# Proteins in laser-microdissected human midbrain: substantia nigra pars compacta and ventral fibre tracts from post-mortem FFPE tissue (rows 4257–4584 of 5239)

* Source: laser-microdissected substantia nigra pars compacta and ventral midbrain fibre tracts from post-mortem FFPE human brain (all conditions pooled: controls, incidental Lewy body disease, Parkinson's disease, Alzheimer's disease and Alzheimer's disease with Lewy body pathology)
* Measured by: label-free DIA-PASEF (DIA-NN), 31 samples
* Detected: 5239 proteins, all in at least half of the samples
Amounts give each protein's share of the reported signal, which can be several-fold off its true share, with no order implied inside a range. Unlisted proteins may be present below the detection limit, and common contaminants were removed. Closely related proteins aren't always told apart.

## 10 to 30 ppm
gene_name,name
A1BG,Alpha-1B-glycoprotein
ABCA5,Cholesterol transporter ABCA5
ABCB10,"ATP-binding cassette sub-family B member 10, mitochondrial"
ABCD2,ATP-binding cassette sub-family D member 2
ABCG2,Broad substrate specificity ATP-binding cassette transporter ABCG2
ABI3,ABI gene family member 3
ACBD3,Golgi resident protein GCP60
ACSS2,"Acetyl-coenzyme A synthetase, cytoplasmic"
ACVR1B,Activin receptor type-1B
ADGRG1,Adhesion G-protein coupled receptor G1
ADH1B,All-trans-retinol dehydrogenase [NAD(+)] ADH1B
AFG1L,AFG1-like ATPase
AIFM2,Ferroptosis suppressor protein 1
AKT1S1,Proline-rich AKT1 substrate 1
ALG11,"GDP-Man:Man(3)GlcNAc(2)-PP-Dol alpha-1,2-mannosyltransferase"
ALKBH4,Alpha-ketoglutarate-dependent dioxygenase alkB homolog 4
ALOXE3,Hydroperoxide isomerase ALOXE3
AMACR,Alpha-methylacyl-CoA racemase
AMFR,E3 ubiquitin-protein ligase AMFR
AMZ2,Archaemetzincin-2
ANKH,Mineralization regulator ANKH
ANKHD1,Ankyrin repeat and KH domain-containing protein 1
ANKRD28,Serine/threonine-protein phosphatase 6 regulatory ankyrin repeat subunit A
ANP32A,Acidic leucine-rich nuclear phosphoprotein 32 family member A
APLP2,Amyloid beta precursor like protein 2
APOA2,Apolipoprotein A-II
ARAF,Serine/threonine-protein kinase A-Raf
ARAP2,"Arf-GAP with Rho-GAP domain, ANK repeat and PH domain-containing protein 2"
ARHGAP32,Rho GTPase-activating protein 32
ARHGEF17,Rho guanine nucleotide exchange factor 17
ARHGEF40,Rho guanine nucleotide exchange factor 40
ARL6IP1,ADP-ribosylation factor-like protein 6-interacting protein 1
ASAP3,"Arf-GAP with SH3 domain, ANK repeat and PH domain-containing protein 3"
ASTN2,Astrotactin-2
ATAD3B,ATPase family AAA domain-containing protein 3B
ATG16L1,Autophagy-related protein 16-1
ATG4C,Cysteine protease ATG4C
ATP6V0C,V-type proton ATPase 16 kDa proteolipid subunit c
ATP8A2,Phospholipid-transporting ATPase IB
ATXN2,Ataxin-2
BCKDHB,"2-oxoisovalerate dehydrogenase subunit beta, mitochondrial"
BIRC2,Baculoviral IAP repeat-containing protein 2
BLTP1,Bridge-like lipid transfer protein family member 1
C2CD2,C2 domain-containing protein 2
C2orf72,Uncharacterized protein C2orf72
C5,Complement C5
CA8,Carbonic anhydrase-related protein
CADPS2,Calcium-dependent secretion activator 2
CALCOCO1,Calcium-binding and coiled-coil domain-containing protein 1
CASTOR2,Cytosolic arginine sensor for mTORC1 subunit 2
CAVIN3,Caveolae-associated protein 3
CBX1,Chromobox protein homolog 1
CCAR1,Cell division cycle and apoptosis regulator protein 1
CCDC136,Coiled-coil domain-containing protein 136
CCM2,Cerebral cavernous malformations 2 protein
CD63,CD63 antigen
CD74,HLA class II histocompatibility antigen gamma chain
CD99L2,CD99 antigen-like protein 2
CDC16,Cell division cycle protein 16 homolog
CDH10,Cadherin-10
CDK17,Cyclin-dependent kinase 17
CEP41,Centrosomal protein of 41 kDa
CERS1,Ceramide synthase 1
CFH,Complement factor H
CHD4,Chromodomain-helicase-DNA-binding protein 4
CHID1,Chitinase domain-containing protein 1
CHMP4C,Charged multivesicular body protein 4c
CIB1,Calcium and integrin-binding protein 1
CLPP,"ATP-dependent Clp protease proteolytic subunit, mitochondrial"
CLPX,"ATP-dependent clpX-like chaperone, mitochondrial"
CLSTN3,Calsyntenin-3
CMTM4,CKLF-like MARVEL transmembrane domain-containing protein 4
CNTN4,Contactin-4
COG5,Conserved oligomeric Golgi complex subunit 5
COG7,Conserved oligomeric Golgi complex subunit 7
COL14A1,Collagen alpha-1(XIV) chain
COL8A1,Collagen alpha-1(VIII) chain
COPZ1,Coatomer subunit zeta-1
COQ10A,"Coenzyme Q-binding protein COQ10 homolog A, mitochondrial"
CPS1,"Carbamoyl-phosphate synthase [ammonia], mitochondrial"
CRIP2,Cysteine-rich protein 2
CRPPA,D-ribitol-5-phosphate cytidylyltransferase
CTH,Cystathionine gamma-lyase
CTNNBL1,Beta-catenin-like protein 1
CTTNBP2,Cortactin-binding protein 2
CWF19L2,CWF19-like protein 2
DCTN6,Dynactin subunit 6
DCUN1D3,DCN1-like protein 3
DDR1,Epithelial discoidin domain-containing receptor 1
DDX21,Nucleolar RNA helicase 2
DDX42,ATP-dependent RNA helicase DDX42
DENND5A,DENN domain-containing protein 5A
DEPTOR,DEP domain-containing mTOR-interacting protein
DGKA,Diacylglycerol kinase alpha
DLGAP4,Disks large-associated protein 4
DNAJC30,"DnaJ homolog subfamily C member 30, mitochondrial"
DSTYK,Dual serine/threonine and tyrosine protein kinase
DUSP26,Dual specificity protein phosphatase 26
ECHDC2,"Enoyl-CoA hydratase domain-containing protein 2, mitochondrial"
EPB42,Protein 4.2
EPHB2,Ephrin type-B receptor 2
EPHB3,Ephrin type-B receptor 3
ERBB4,Receptor tyrosine-protein kinase erbB-4
FAIM2,Protein lifeguard 2
FAM168A,Protein FAM168A
FASTKD2,"FAST kinase domain-containing protein 2, mitochondrial"
FBLN1,Fibulin-1
FCHO1,F-BAR domain only protein 1
FIG4,Polyphosphoinositide phosphatase
FMR1,Fragile X messenger ribonucleoprotein 1
FOXRED1,FAD-dependent oxidoreductase domain-containing protein 1
FRY,Protein furry homolog
FTO,Alpha-ketoglutarate-dependent dioxygenase FTO
GABRA3,Gamma-aminobutyric acid receptor subunit alpha-3
GADD45GIP1,Large ribosomal subunit protein mL64
GALT,Galactose-1-phosphate uridylyltransferase
GBF1,Golgi-specific brefeldin A-resistance guanine nucleotide exchange factor 1
GGT7,Glutathione hydrolase 7
GLS2,"Glutaminase liver isoform, mitochondrial"
GLUD2,"Glutamate dehydrogenase 2, mitochondrial"
GLYR1,Cytokine-like nuclear factor N-PAC
GOLGA2,Golgin subfamily A member 2
GOPC,Golgi-associated PDZ and coiled-coil motif-containing protein
GOSR2,Golgi SNAP receptor complex member 2
GPC5,Glypican-5
GPR37,Prosaposin receptor GPR37
GRB10,Growth factor receptor-bound protein 10
GRIA1,Glutamate receptor 1
GRK6,G protein-coupled receptor kinase 6
GRM1,Metabotropic glutamate receptor 1
GTPBP1,GTP-binding protein 1
H6PD,GDH/6PGL endoplasmic bifunctional protein
HAL,Histidine ammonia-lyase
HCK,Tyrosine-protein kinase HCK
HCN1,Potassium/sodium hyperpolarization-activated cyclic nucleotide-gated channel 1
HECW1,E3 ubiquitin-protein ligase HECW1
HID1,Protein HID1
HIF1AN,Hypoxia-inducible factor 1-alpha inhibitor
HLA-C,"HLA class I histocompatibility antigen, C alpha chain"
HMGA1,High mobility group protein HMG-I/HMG-Y
HMGN1,Non-histone chromosomal protein HMG-14
HMGN2,Non-histone chromosomal protein HMG-17
HNRNPLL,Heterogeneous nuclear ribonucleoprotein L-like
ICAM5,Intercellular adhesion molecule 5
IFIT3,Interferon-induced protein with tetratricopeptide repeats 3
IL16,Pro-interleukin-16
IMPDH1,Inosine-5'-monophosphate dehydrogenase 1
INPP5J,"Phosphatidylinositol 4,5-bisphosphate 5-phosphatase A"
INSR,Insulin receptor
ITGA3,Integrin alpha-3
ITIH1,Inter-alpha-trypsin inhibitor heavy chain H1
KCTD2,BTB/POZ domain-containing protein KCTD2
KLHL1,Kelch-like protein 1
KPNA4,Importin subunit alpha-3
LMTK3,Serine/threonine-protein kinase LMTK3
LRATD2,Protein LRATD2
LRFN1,Leucine-rich repeat and fibronectin type III domain-containing protein 1
LRRFIP2,Leucine-rich repeat flightless-interacting protein 2
LUC7L3,Luc7-like protein 3
METAP1,Methionine aminopeptidase 1
METAP2,Methionine aminopeptidase 2
MICU3,"Calcium uptake protein 3, mitochondrial"
MIGA1,Mitoguardin 1
MINDY2,Ubiquitin carboxyl-terminal hydrolase MINDY-2
MMAA,"Methylmalonic aciduria type A protein, mitochondrial"
MOB3A,MOB kinase activator 3A
MOCS3,Adenylyltransferase and sulfurtransferase MOCS3
MON1A,Vacuolar fusion protein MON1 homolog A
MRPL14,Large ribosomal subunit protein uL14m
MRPL18,Large ribosomal subunit protein uL18m
MRPL46,Large ribosomal subunit protein mL46
MRPL55,Large ribosomal subunit protein mL55
MRPS10,Small ribosomal subunit protein uS10m
MRPS11,Small ribosomal subunit protein uS11m
MRPS15,Small ribosomal subunit protein uS15m
MRPS21,Small ribosomal subunit protein bS21m
MRPS5,Small ribosomal subunit protein uS5m
MSTO1,Protein misato homolog 1
MTA2,Metastasis-associated protein MTA2
MTARC1,Mitochondrial amidoxime-reducing component 1
MTMR12,Myotubularin-related protein 12
MYO9B,Unconventional myosin-IXb
NAA20,N-alpha-acetyltransferase 20
NAA80,N-alpha-acetyltransferase 80
NAGLU,Alpha-N-acetylglucosaminidase
NDUFAF1,"Complex I intermediate-associated protein 30, mitochondrial"
NDUFAF5,"Arginine-hydroxylase NDUFAF5, mitochondrial"
NEU3,Sialidase-3
NFKB1,Nuclear factor NF-kappa-B p105 subunit
NGLY1,Peptide-N(4)-(N-acetyl-beta-glucosaminyl)asparagine amidase
NLGN1,Neuroligin-1
NOVA1,RNA-binding protein Nova-1
NUDT9,"ADP-ribose pyrophosphatase, mitochondrial"
NUP98,Nuclear pore complex protein Nup98-Nup96
OSBPL10,Oxysterol-binding protein-related protein 10
OXSM,"3-oxoacyl-[acyl-carrier-protein] synthase, mitochondrial"
PABPC1L2A,Polyadenylate-binding protein 1-like 2
PALS1,Protein PALS1
PAPSS1,Bifunctional 3'-phosphoadenosine 5'-phosphosulfate synthase 1
PARP4,Protein mono-ADP-ribosyltransferase PARP4
PATJ,InaD-like protein
PCBP3,Poly(rC)-binding protein 3
PCDH7,Protocadherin-7
PDE4D,"3',5'-cyclic-AMP phosphodiesterase 4D"
PDGFRB,Platelet-derived growth factor receptor beta
PDLIM2,PDZ and LIM domain protein 2
PDLIM4,PDZ and LIM domain protein 4
PDZD11,PDZ domain-containing protein 11
PECAM1,Platelet endothelial cell adhesion molecule
PGAM4,Probable phosphoglycerate mutase 4
PIGT,GPI-anchor transamidase component PIGT
PIK3CA,"Phosphatidylinositol 4,5-bisphosphate 3-kinase catalytic subunit alpha isoform"
PIN4,Peptidyl-prolyl cis-trans isomerase NIMA-interacting 4
PISD,"Phosphatidylserine decarboxylase proenzyme, mitochondrial"
PITPNM3,Membrane-associated phosphatidylinositol transfer protein 3
PLA2G4C,Cytosolic phospholipase A2 gamma
PLEKHF1,Pleckstrin homology domain-containing family F member 1
PLOD3,Multifunctional procollagen lysine hydroxylase and glycosyltransferase LH3
PML,Protein PML
POLR2E,"DNA-directed RNA polymerases I, II, and III subunit RPABC1"
POLRMT,"DNA-directed RNA polymerase, mitochondrial"
PPFIBP2,Liprin-beta-2
PPM1K,Protein phosphatase Mn(2+)-dependent 1K
PPP1R12B,Protein phosphatase 1 regulatory subunit 12B
PPP1R16A,Protein phosphatase 1 regulatory subunit 16A
PPP1R9A,Neurabin-1
PPP4R4,Serine/threonine-protein phosphatase 4 regulatory subunit 4
PPTC7,Protein phosphatase PTC7 homolog
PREB,Guanine nucleotide-exchange factor SEC12
PRPF31,U4/U6 small nuclear ribonucleoprotein Prp31
PRPF40A,Pre-mRNA-processing factor 40 homolog A
PRPF6,Pre-mRNA-processing factor 6
PTCD3,Small ribosomal subunit protein mS39
PTGES3,Prostaglandin E synthase 3
PTP4A2,Protein tyrosine phosphatase type IVA 2
PTPRG,Receptor-type tyrosine-protein phosphatase gamma
PTPRT,Receptor-type tyrosine-protein phosphatase T
PTRH2,"Peptidyl-tRNA hydrolase 2, mitochondrial"
RAB13,Ras-related protein Rab-13
RAB30,Ras-related protein Rab-30
RAB34,Ras-related protein Rab-34
RAB37,Ras-related protein Rab-37
RAB3B,Ras-related protein Rab-3B
RASGRP2,RAS guanyl-releasing protein 2
RBM17,Splicing factor 45
RBP4,Retinol-binding protein 4
RECQL,ATP-dependent DNA helicase Q1
RMDN2,Regulator of microtubule dynamics protein 2
RNF14,E3 ubiquitin-protein ligase RNF14
RNF31,E3 ubiquitin-protein ligase RNF31
RNMT,mRNA cap guanine-N(7) methyltransferase
ROBO1,Roundabout homolog 1
RPAP1,RNA polymerase II-associated protein 1
RTL8B,Retrotransposon Gag-like protein 8B
RTN4IP1,"NAD(P)H oxidoreductase RTN4IP1, mitochondrial"
RTN4RL2,Reticulon-4 receptor-like 2
S1PR5,Sphingosine 1-phosphate receptor 5
SAE1,SUMO-activating enzyme subunit 1
SAT2,Thialysine N-epsilon-acetyltransferase
SCO2,"Protein SCO2 homolog, mitochondrial"
SCPEP1,Retinoid-inducible serine carboxypeptidase
SEH1L,Nucleoporin SEH1
SEL1L,Protein sel-1 homolog 1
SERAC1,Protein SERAC1
SERPINA12,Serpin A12
SERPINB8,Serpin B8
SEZ6L2,Seizure 6-like protein 2
SF3A1,Splicing factor 3A subunit 1
SF3A3,Splicing factor 3A subunit 3
SHC2,SHC-transforming protein 2
SIPA1L1,Signal-induced proliferation-associated 1-like protein 1
SLC16A1,Monocarboxylate transporter 1
SLC22A5,Organic cation/carnitine transporter 2
SLC25A35,Solute carrier family 25 member 35
SLC25A42,Mitochondrial coenzyme A transporter SLC25A42
SMIM13,Small integral membrane protein 13
SNRPF,Small nuclear ribonucleoprotein F
SNTG1,Gamma-1-syntrophin
SNX8,Sorting nexin-8
SON,Protein SON
SSH1,Protein phosphatase Slingshot homolog 1
STAU1,Double-stranded RNA-binding protein Staufen homolog 1
STAU2,Double-stranded RNA-binding protein Staufen homolog 2
STK11,Serine/threonine-protein kinase STK11
STK11IP,Serine/threonine-protein kinase 11-interacting protein
STRADA,STE20-related kinase adapter protein alpha
STX5,Syntaxin-5
SYT6,Synaptotagmin-6
TBC1D10A,TBC1 domain family member 10A
TDRKH,Tudor and KH domain-containing protein
TENM1,Teneurin-1
TENM2,Teneurin-2
TFCP2,Alpha-globin transcription factor CP2
TGFBRAP1,Transforming growth factor-beta receptor-associated protein 1
THYN1,Thymocyte nuclear protein 1
TMEM106B,Transmembrane protein 106B
TMEM222,Transmembrane protein 222
TMEM231,Transmembrane protein 231
TMEM25,Transmembrane protein 25
TMEM263,Transmembrane protein 263
TMEM63C,Osmosensitive cation channel TMEM63C
TMOD3,Tropomodulin-3
TMTC3,Protein O-mannosyl-transferase TMTC3
TOMM40L,Mitochondrial import receptor subunit TOM40B
TPRN,Taperin
TRADD,Tumor necrosis factor receptor type 1-associated DEATH domain protein
TRIM32,E3 ubiquitin-protein ligase TRIM32
TRMT11,tRNA (guanine(10)-N(2))-methyltransferase TRMT11
TSC22D2,TSC22 domain family protein 2
TYRO3,Tyrosine-protein kinase receptor TYRO3
UBQLN4,Ubiquilin-4
URI1,Unconventional prefoldin RPB5 interactor 1
UVRAG,UV radiation resistance-associated gene protein
VASP,Vasodilator-stimulated phosphoprotein
VXN,Vexin
WASF3,Actin-binding protein WASF3
WDFY2,WD repeat and FYVE domain-containing protein 2
WDR11,WD repeat-containing protein 11
WDSUB1,"WD repeat, SAM and U-box domain-containing protein 1"
WIPF1,WAS/WASL-interacting protein family member 1
WSB2,WD repeat and SOCS box-containing protein 2
XIAP,E3 ubiquitin-protein ligase XIAP
XPO4,Exportin-4
XRN2,5'-3' exoribonuclease 2
ZDHHC5,Palmitoyltransferase ZDHHC5
ZG16B,Pancreatic adenocarcinoma up-regulated factor
ZRANB2,Zinc finger Ran-binding domain-containing protein 2
ZYG11B,Protein zyg-11 homolog B